Oryctolagus cuniculus PLS3 – Plastin 3

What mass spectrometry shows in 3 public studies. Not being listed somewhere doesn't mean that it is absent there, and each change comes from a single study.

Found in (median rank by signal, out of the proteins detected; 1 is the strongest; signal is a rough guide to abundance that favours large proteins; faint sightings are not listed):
• heart left ventricle	no. 320 of 4300 (1 study)
• seminal plasma	no. 280 of 460 (1 study)
• liver (Oryctolagus cuniculus with Rabbit haemorrhagic disease virus)	no. 460 of 1200 (1 study)
• liver	no. 510 of 1100 (1 study)